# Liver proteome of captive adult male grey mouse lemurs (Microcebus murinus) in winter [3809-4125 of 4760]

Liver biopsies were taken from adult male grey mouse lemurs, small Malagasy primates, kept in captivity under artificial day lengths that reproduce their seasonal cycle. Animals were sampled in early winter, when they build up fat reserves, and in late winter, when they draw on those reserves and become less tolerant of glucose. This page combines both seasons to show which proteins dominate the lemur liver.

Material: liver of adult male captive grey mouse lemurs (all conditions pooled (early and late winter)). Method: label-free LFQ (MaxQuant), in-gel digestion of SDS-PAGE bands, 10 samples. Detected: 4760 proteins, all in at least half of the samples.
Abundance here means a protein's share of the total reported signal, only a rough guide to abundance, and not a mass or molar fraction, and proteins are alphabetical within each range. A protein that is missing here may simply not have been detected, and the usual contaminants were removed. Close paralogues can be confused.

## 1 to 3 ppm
id,protein name
MET,Hepatocyte growth factor receptor
XP_012591003.1,"axin interactor, dorsalization-associated protein"
XP_012591104.1,2-5A-dependent ribonuclease isoform X2
XP_012591324.1,E3 ubiquitin-protein ligase ZNRF2 isoform X1
XP_012591348.2,"probable serine carboxypeptidase CPVL, partial"
XP_012591579.1,pre-mRNA cleavage complex 2 protein Pcf11 isoform X2
XP_012591860.2,neutral cholesterol ester hydrolase 1 isoform X2
XP_012591935.1,rapamycin-insensitive companion of mTOR isoform X3
XP_012592031.1,rho GTPase-activating protein 18 isoform X5
XP_012592145.1,terminal uridylyltransferase 7
XP_012592162.1,dnaJ homolog subfamily C member 25 isoform X1
XP_012592243.1,trimeric intracellular cation channel type B
XP_012592684.1,transcription factor 25 isoform X2
XP_012592810.1,huntingtin isoform X3
XP_012592820.1,alpha-adducin-like
XP_012593033.1,cytoplasmic polyadenylation element-binding protein 2 isoform X8
XP_012593163.1,protein phosphatase 1 regulatory subunit 3G
XP_012593573.1,GRIP1-associated protein 1 isoform X6
XP_012593606.1,WD repeat domain phosphoinositide-interacting protein 4 isoform X5
XP_012593640.1,conserved oligomeric Golgi complex subunit 2 isoform X1
XP_012593749.1,HEAT repeat-containing protein 1
XP_012593927.1,inactive hydroxysteroid dehydrogenase-like protein 1
XP_012594773.1,PDZ and LIM domain protein 2
XP_012594863.1,hydroxylysine kinase isoform X1
XP_012595066.1,thymocyte nuclear protein 1 isoform X2
XP_012595200.1,exocyst complex component 4
XP_012595376.1,DNA-directed RNA polymerase II subunit RPB4
XP_012595379.1,vesicle transport protein SFT2C
XP_012595397.1,protein IWS1 homolog isoform X2
XP_012595676.1,angio-associated migratory cell protein isoform X2
XP_012596023.1,vacuolar protein sorting-associated protein 53 homolog
XP_012596087.1,adapter molecule crk isoform X1
XP_012596091.1,unconventional myosin-Ic isoform X1
XP_012596234.1,nuclear fragile X mental retardation-interacting protein 2
XP_012596243.1,WD repeat-containing protein 81
XP_012596811.1,sodium-dependent phosphate transport protein 4
XP_012597153.1,phosphomannomutase 1
XP_012597216.1,probable Xaa-Pro aminopeptidase 3 isoform X1
XP_012597223.1,peroxisomal membrane protein PMP34 isoform X2
XP_012597907.1,phosphatidylcholine-sterol acyltransferase
XP_012598136.1,conserved oligomeric Golgi complex subunit 6 isoform X2
XP_012598138.1,NHL repeat-containing protein 3
XP_012598172.1,catenin alpha-2
XP_012598538.1,"type 2 lactosamine alpha-2,3-sialyltransferase isoform X1"
XP_012598937.1,transducin beta-like protein 3
XP_012599025.1,hematological and neurological expressed 1-like protein
XP_012599151.1,putative oxidoreductase GLYR1 isoform X2
XP_012599432.1,cilia- and flagella-associated protein 20
XP_012599450.1,insulin-like growth factor II
XP_012599981.1,BTB/POZ domain-containing protein KCTD21
XP_012600220.1,zinc finger E-box-binding homeobox 2 isoform X1
XP_012600360.1,ribonucleoside-diphosphate reductase large subunit isoform X1
XP_012600782.1,ubiquitin-conjugating enzyme E2 E1 isoform X2
XP_012600843.1,leucine-rich repeat flightless-interacting protein 2 isoform X23
XP_012601159.1,myeloblastin
XP_012601324.1,"DNA-directed RNA polymerase, mitochondrial"
XP_012601514.1,proteasome assembly chaperone 2 isoform X1
XP_012601553.1,serine/threonine-protein kinase RIO3
XP_012601717.1,inositol monophosphatase 2
XP_012601740.1,cAMP-dependent protein kinase type II-beta regulatory subunit
XP_012601844.1,RAC-alpha serine/threonine-protein kinase isoform X1
XP_012602022.1,COX assembly mitochondrial protein 2 homolog
XP_012602556.1,echinoderm microtubule-associated protein-like 1 isoform X7
XP_012603129.1,biogenesis of lysosome-related organelles complex 1 subunit 4
XP_012603314.1,adhesion G protein-coupled receptor L2 isoform X24
XP_012603560.1,exosome complex component RRP43
XP_012603578.1,spartin
XP_012603673.1,neuroplastin isoform X4
XP_012603853.1,heterogeneous nuclear ribonucleoprotein Q isoform X1
XP_012603959.1,protein FAM210B
XP_012603965.1,cleavage stimulation factor subunit 1
XP_012604209.1,caspase-13-like
XP_012604405.1,zinc finger matrin-type protein 2
XP_012604470.1,cysteine-rich and transmembrane domain-containing protein 1 isoform X2
XP_012604671.1,intelectin-1-like
XP_012604690.1,guanylate-binding protein 1
XP_012604857.1,mitochondrial fission factor isoform X11
XP_012604892.1,arf-GAP domain and FG repeat-containing protein 1 isoform X14
XP_012605012.1,serine/threonine-protein phosphatase 2A 65 kDa regulatory subunit A beta isoform isoform X4
XP_012605212.1,band 4.1-like protein 5 isoform X4
XP_012605559.1,AP2-associated protein kinase 1 isoform X8
XP_012605583.1,RNA-binding protein PNO1
XP_012605634.1,CB1 cannabinoid receptor-interacting protein 1
XP_012606071.1,wiskott-Aldrich syndrome protein family member 2
XP_012606165.1,nuclear inhibitor of protein phosphatase 1 isoform X2
XP_012606439.1,CGG triplet repeat-binding protein 1
XP_012606536.1,integrin beta-3
XP_012606549.1,zinc finger protein 22
XP_012606657.1,serine/threonine-protein kinase MRCK alpha isoform X19
XP_012606715.1,WD repeat-containing protein 26 isoform X2
XP_012606999.1,alpha-amylase 2B-like
XP_012607216.1,MICOS complex subunit MIC25
XP_012607599.1,NEDD4-binding protein 2-like 1 isoform X1
XP_012607632.1,H/ACA ribonucleoprotein complex subunit 4-like
XP_012607757.1,granzyme B-like
XP_012607932.1,sialate O-acetylesterase
XP_012608124.1,rho guanine nucleotide exchange factor 40 isoform X2
XP_012608208.1,thiamine-triphosphatase isoform X2
XP_012608451.1,CD63 antigen
XP_012608619.1,cyclin-dependent kinase 2 isoform X2
XP_012608699.1,ribosome production factor 2 homolog isoform X1
XP_012609189.2,WW domain-binding protein 11
XP_012609730.1,apoptosis regulator BAX isoform X2
XP_012609781.1,nuclear pore glycoprotein p62
XP_012609815.1,glutamate-rich WD repeat-containing protein 1
XP_012609897.1,ras-interacting protein 1 isoform X2
XP_012610328.1,beta-catenin-like protein 1 isoform X1
XP_012610660.1,heat shock 70 kDa protein 12B
XP_012610859.1,CD44 antigen isoform X9
XP_012611140.1,NEDD8-conjugating enzyme UBE2F isoform X2
XP_012611151.1,dual specificity phosphatase 28
XP_012611261.1,RNA polymerase-associated protein CTR9 homolog
XP_012611273.1,AMP deaminase 3 isoform X2
XP_012611289.1,lymphatic vessel endothelial hyaluronic acid receptor 1
XP_012611367.1,prolyl 3-hydroxylase OGFOD1 isoform X1
XP_012611504.1,cell death activator CIDE-B isoform X2
XP_012611759.1,kynurenine formamidase isoform X3
XP_012612061.1,ARF GTPase-activating protein GIT2 isoform X11
XP_012612926.1,phosphofurin acidic cluster sorting protein 1 isoform X2
XP_012613370.1,"alpha-1,6-mannosyl-glycoprotein 2-beta-N-acetylglucosaminyltransferase"
XP_012613801.1,A-kinase anchor protein 8-like isoform X1
XP_012613840.1,epidermal growth factor receptor substrate 15-like 1 isoform X5
XP_012613982.1,hormone-sensitive lipase isoform X2
XP_012614160.1,maspardin
XP_012614910.1,E3 ubiquitin-protein ligase TRIM56 isoform X2
XP_012615075.1,solute carrier family 22 member 1
XP_012615841.1,grancalcin isoform X1
XP_012615913.1,probable 28S rRNA (cytosine(4447)-C(5))-methyltransferase isoform X4
XP_012616834.2,echinoderm microtubule-associated protein-like 2
XP_012617169.1,cdc42-interacting protein 4 isoform X4
XP_012617339.1,myomegalin isoform X11
XP_012617354.1,5-AMP-activated protein kinase subunit beta-2 isoform X1
XP_012617508.1,neurocalcin-delta
XP_012617985.1,nucleoside diphosphate-linked moiety X motif 13 isoform X4
XP_012618286.1,ubiquitin-conjugating enzyme E2 D1 isoform X1
XP_012618327.1,"dynein light chain 2, cytoplasmic isoform X1"
XP_012618378.1,cleavage stimulation factor subunit 2 tau variant
XP_012618432.1,U6 snRNA-associated Sm-like protein LSm1
XP_012618504.1,transmembrane protein 82
XP_012618570.1,chymotrypsin-C
XP_012618609.1,trafficking protein particle complex subunit 12
XP_012618611.1,protein TSSC1 isoform X2
XP_012618790.1,peroxisomal membrane protein 11A isoform X5
XP_012619003.1,aladin isoform X1
XP_012619184.1,geranylgeranyl transferase type-1 subunit beta
XP_012619224.1,stAR-related lipid transfer protein 4
XP_012619265.1,phosphatidylinositol transfer protein beta isoform isoform X4
XP_012619577.1,transforming growth factor beta-1-induced transcript 1 protein
XP_012620033.1,aldehyde dehydrogenase family 1 member A3
XP_012621336.1,ORM1-like protein 3
XP_012621445.1,secernin-2 isoform X2
XP_012621601.1,tyrosine-protein phosphatase non-receptor type 1 isoform X1
XP_012621797.1,"actin, alpha cardiac muscle 1"
XP_012622076.1,adenosine deaminase-like protein
XP_012622244.1,metaxin-3 isoform X1
XP_012622250.1,zinc finger FYVE domain-containing protein 16
XP_012622554.1,dedicator of cytokinesis protein 7 isoform X14
XP_012622585.1,tyrosine-protein kinase JAK1
XP_012622923.1,regulation of nuclear pre-mRNA domain-containing protein 2 isoform X3
XP_012622955.1,protein prune homolog isoform X2
XP_012623001.1,26S proteasome non-ATPase regulatory subunit 4 isoform X1
XP_012623073.1,nuclear receptor ROR-gamma isoform X2
XP_012623835.1,E3 ubiquitin-protein ligase ARIH1
XP_012623864.1,tubulin beta-2A chain isoform X1
XP_012623870.1,receptor-interacting serine/threonine-protein kinase 1
XP_012624035.1,mitochondrial import receptor subunit TOM40B isoform X2
XP_012624541.1,exosome complex component RRP40 isoform X1
XP_012624593.1,inhibitor of Bruton tyrosine kinase isoform X5
XP_012624821.1,protein DPCD isoform X1
XP_012625006.1,MOB kinase activator 2 isoform X2
XP_012625039.1,acid trehalase-like protein 1 isoform X2
XP_012625046.1,synembryn-A isoform X2
XP_012625207.1,glypican-6 isoform X2
XP_012625455.1,talin-1 isoform X2
XP_012626272.1,CCR4-NOT transcription complex subunit 3 isoform X3
XP_012626424.1,nuclear factor NF-kappa-B p105 subunit isoform X7
XP_012626556.1,survival of motor neuron-related-splicing factor 30
XP_012626756.1,hepatocyte growth factor-like protein isoform X3
XP_012628082.1,liver carboxylesterase 1-like
XP_012628205.1,WASH complex subunit SWIP-like
XP_012628236.1,periodic tryptophan protein 1 homolog
XP_012628278.1,pleckstrin homology domain-containing family F member 2
XP_012628282.1,"NADH dehydrogenase (ubiquinone) complex I, assembly factor 6 isoform X1"
XP_012628359.2,laminin subunit alpha-5 isoform X2
XP_012628457.1,ADP-ribosylation factor-related protein 1
XP_012628572.1,solute carrier family 22 member 7 isoform X1
XP_012628611.1,peroxisome biogenesis factor 6 isoform X1
XP_012628639.1,tubulin-specific chaperone C
XP_012628948.1,tubulin-specific chaperone cofactor E-like protein
XP_012629132.1,platelet-activating factor acetylhydrolase IB subunit beta isoform X4
XP_012629335.2,glycogenin-2
XP_012629357.1,cleavage and polyadenylation specificity factor subunit 2
XP_012629401.1,Rieske domain-containing protein
XP_012629474.1,multimerin-1
XP_012629735.1,vitamin K-dependent gamma-carboxylase isoform X2
XP_012629835.1,ATP-dependent RNA helicase DHX36 isoform X1
XP_012629913.1,serpin B8 isoform X1
XP_012630888.1,integrator complex subunit 9 isoform X1
XP_012631041.1,utrophin-like
XP_012631163.1,breast carcinoma-amplified sequence 3 isoform X21
XP_012631240.1,tumor protein p63-regulated gene 1-like protein
XP_012631468.1,methylmalonic aciduria and homocystinuria type C protein
XP_012631566.1,fragile X mental retardation syndrome-related protein 2
XP_012631836.1,45 kDa calcium-binding protein
XP_012631878.1,uncharacterized protein LOC105877651
XP_012632028.1,armadillo repeat protein deleted in velo-cardio-facial syndrome isoform X12
XP_012632093.1,mitotic-spindle organizing protein 2B isoform X2
XP_012632219.1,nucleolar GTP-binding protein 1
XP_012632807.1,phosphoribosyltransferase domain-containing protein 1 isoform X2
XP_012632826.1,E3 ubiquitin-protein ligase RNF170 isoform X3
XP_012632886.1,"indoleamine 2,3-dioxygenase 2"
XP_012633115.1,serine/threonine-protein phosphatase 2A 56 kDa regulatory subunit epsilon isoform isoform X1
XP_012633515.1,solute carrier family 25 member 45 isoform X1
XP_012633549.1,signal-induced proliferation-associated protein 1
XP_012633643.1,nuclear RNA export factor 1
XP_012633748.1,cleavage and polyadenylation specificity factor subunit 7 isoform X3
XP_012634128.1,exportin-4 isoform X1
XP_012634133.1,protein-lysine N-methyltransferase N6AMT2
XP_012634233.1,nuclear pore complex protein Nup85 isoform X1
XP_012634828.1,kinesin-like protein KIF1C
XP_012634860.1,misshapen-like kinase 1 isoform X14
XP_012635096.1,syndetin isoform X1
XP_012635313.1,peptidyl-prolyl cis-trans isomerase E isoform X1
XP_012635485.1,small ubiquitin-related modifier 3
XP_012635655.1,conserved oligomeric Golgi complex subunit 7
XP_012635713.1,platelet glycoprotein V
XP_012635744.1,"arf-GAP with coiled-coil, ANK repeat and PH domain-containing protein 2 isoform X8"
XP_012635799.1,UBX domain-containing protein 7
XP_012635920.1,very-long-chain (3R)-3-hydroxyacyl-CoA dehydratase 2 isoform X1
XP_012636318.1,hepatocyte nuclear factor 4-alpha isoform X5
XP_012636473.1,aryl hydrocarbon receptor
XP_012636799.1,BRISC complex subunit Abro1 isoform X2
XP_012637020.1,probable tRNA(His) guanylyltransferase isoform X1
XP_012637230.1,proteasome assembly chaperone 1 isoform X1
XP_012637306.1,peripheral plasma membrane protein CASK isoform X12
XP_012637388.1,calcium-binding mitochondrial carrier protein Aralar1 isoform X1
XP_012637531.1,ubiquitin-associated domain-containing protein 1
XP_012638166.1,carboxypeptidase B2
XP_012638179.1,conserved oligomeric Golgi complex subunit 3
XP_012639075.1,"tryptophan 2,3-dioxygenase"
XP_012639662.1,exosome complex component RRP45 isoform X1
XP_012640182.2,synapse-associated protein 1
XP_012640269.1,thymosin beta-4
XP_012640301.1,cytochrome c-type heme lyase
XP_012640666.2,IQ motif and SEC7 domain-containing protein 1 isoform X8
XP_012640868.1,protein EFR3 homolog A isoform X1
XP_012640939.1,C2 domain-containing protein 5 isoform X12
XP_012641068.1,exocyst complex component 5 isoform X2
XP_012641313.1,peptidyl-prolyl cis-trans isomerase FKBP7
XP_012641599.1,"nitric oxide synthase, endothelial isoform X1"
XP_012641631.1,transmembrane protein 176A
XP_012641728.1,dnaJ homolog subfamily B member 6 isoform X2
XP_012641822.2,retinol dehydrogenase 10
XP_012642010.1,sphingomyelin phosphodiesterase isoform X2
XP_012642635.1,ADP-ribosylation factor-binding protein GGA1 isoform X3
XP_012643061.1,ubiquitin carboxyl-terminal hydrolase 33
XP_012643197.1,armadillo repeat-containing protein 8 isoform X3
XP_012643733.1,sorting nexin-17
XP_012643744.1,kanadaptin
XP_012643762.1,BRCA1-A complex subunit BRE isoform X5
XP_012643901.1,nucleoporin NUP53 isoform X2
XP_012643902.1,"protein arginine methyltransferase NDUFAF7, mitochondrial isoform X1"
XP_012644418.1,HEAT repeat-containing protein 3 isoform X1
XP_012644799.1,ribonuclease P protein subunit p14 isoform X1
XP_012644927.1,charged multivesicular body protein 6
XP_012644988.1,myotubularin-related protein 5 isoform X5
XP_012645085.1,"beta-galactoside alpha-2,6-sialyltransferase 1 isoform X2"
XP_012645720.1,ubiquitin thioesterase otulin isoform X3
XP_012645753.1,phosphatidylinositol 3-kinase catalytic subunit type 3
XP_012646022.1,"evolutionarily conserved signaling intermediate in Toll pathway, mitochondrial isoform X1"
XP_012646119.1,"ferredoxin-2, mitochondrial"
XP_012646282.1,unconventional myosin-If
XP_012646643.1,pre-mRNA-splicing factor RBM22
XP_012646871.2,DNA fragmentation factor subunit alpha
XP_012646993.1,espin isoform X3
XP_012647057.1,"phosphatidylinositol 3,4,5-trisphosphate 5-phosphatase 1"
XP_012647072.1,eukaryotic translation initiation factor 4E type 2 isoform X1
XP_020135945.1,protein VPRBP isoform X3
XP_020136375.1,BCL2/adenovirus E1B 19 kDa protein-interacting protein 3
XP_020136522.1,protein NATD1
XP_020136585.1,lysine-specific histone demethylase 1A
XP_020136620.1,glycolipid transfer protein domain-containing protein 2-like
XP_020136720.1,exocyst complex component 7 isoform X6
XP_020137324.1,prostacyclin synthase
XP_020137929.1,CBP80/20-dependent translation initiation factor isoform X2
XP_020138238.1,"probable leucine--tRNA ligase, mitochondrial isoform X2"
XP_020138481.1,zinc finger CCHC domain-containing protein 8
XP_020139301.1,dedicator of cytokinesis protein 2
XP_020139363.1,peptidyl-prolyl cis-trans isomerase FKBP8
XP_020139653.1,la-related protein 4B
XP_020139735.1,cyclin-Y
XP_020139804.1,myotubularin-related protein 14 isoform X6
XP_020139916.1,complement factor H-related protein 1 isoform X2
XP_020139935.1,plasma membrane calcium-transporting ATPase 4 isoform X2
XP_020140101.1,cytochrome P450 4F22
XP_020140114.1,serine/threonine-protein phosphatase 2B catalytic subunit alpha isoform isoform X3
XP_020140157.1,ATP-binding cassette sub-family G member 2
XP_020140261.1,"membrane-associated guanylate kinase, WW and PDZ domain-containing protein 1 isoform X23"
XP_020141064.1,torsin-1A-interacting protein 1 isoform X3
XP_020141698.1,alpha-1-antichymotrypsin-like
XP_020141920.1,cytoplasmic protein NCK1
XP_020142732.1,glutathione S-transferase-like isoform X2
XP_020142760.1,lactation elevated protein 1 isoform X3
XP_020142762.1,"glutamyl-tRNA(Gln) amidotransferase subunit A, mitochondrial isoform X1"
XP_020143250.1,complement C1r subcomponent-like protein isoform X1
XP_020143259.1,leukocyte surface antigen CD47 isoform X3
XP_020143629.1,kinesin-like protein KIF1A
XP_020143650.1,integrin-linked kinase-associated serine/threonine phosphatase 2C
XP_020143968.1,mitogen-activated protein kinase kinase kinase MLT isoform X3
XP_020143987.1,E3 ubiquitin-protein ligase UBR3 isoform X5
XP_020144131.1,myc box-dependent-interacting protein 1 isoform X22
XP_020144500.1,NEDD4-like E3 ubiquitin-protein ligase WWP1
XP_020144886.1,KN motif and ankyrin repeat domain-containing protein 1
XP_020144929.1,DENN domain-containing protein 4C isoform X3
XP_020145162.1,TBC1 domain family member 5 isoform X1
XP_020145466.1,transformer-2 protein homolog alpha isoform X1
YP_009192249.1,NADH dehydrogenase subunit 1 (mitochondrion)